Cht5 Chitinase 5, Oryza sativa

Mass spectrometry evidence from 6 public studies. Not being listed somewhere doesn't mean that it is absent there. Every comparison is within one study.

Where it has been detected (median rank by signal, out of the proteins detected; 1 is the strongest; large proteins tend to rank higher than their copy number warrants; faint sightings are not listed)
• shoot | no. 950 of 4300 (1 study)
• leaf | no. 1500 of 6800 (4 studies, 360 to 4300)
• shoot (Oryza sativa with Rhizoctonia solani) | no. 1200 of 4300 (1 study)
• seedling | no. 2200 of 4200 (1 study)

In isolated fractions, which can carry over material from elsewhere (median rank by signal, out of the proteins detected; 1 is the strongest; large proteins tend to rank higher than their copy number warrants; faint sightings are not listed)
• shoot, extracellular vesicles | no. 490 of 3900 (1 study)
• shoot, extracellular vesicles (Oryza sativa with Rhizoctonia solani) | no. 630 of 3300 (1 study)